## OBE4, Protein OBERON 4 in Arabidopsis thaliana [Q84TI3]

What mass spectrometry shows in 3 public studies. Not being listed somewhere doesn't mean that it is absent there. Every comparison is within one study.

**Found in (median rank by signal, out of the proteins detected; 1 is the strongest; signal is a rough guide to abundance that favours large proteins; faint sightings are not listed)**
- whole plant; #3800 of 10000 (1 study)

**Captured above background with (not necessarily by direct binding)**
- ACINUS-TurboID vs TurboID-YFP control — streptavidin pull-downs from 10-day-old Arabidopsis thaliana seedlings — 3.7-fold (n=3)
- ACINUSΔRSB-TurboID vs TurboID-YFP control — streptavidin pull-downs from 10-day-old Arabidopsis thaliana seedlings — 3.4-fold (n=3)
- CHR4 pull-down vs YFP alone — GFP-trap pull-downs from nuclei of Arabidopsis thaliana shoot tissue — 39-fold (n=3)
- AP1 pull-down vs YFP alone — GFP-trap pull-downs from nuclei of Arabidopsis thaliana shoot tissue — 68-fold (n=3)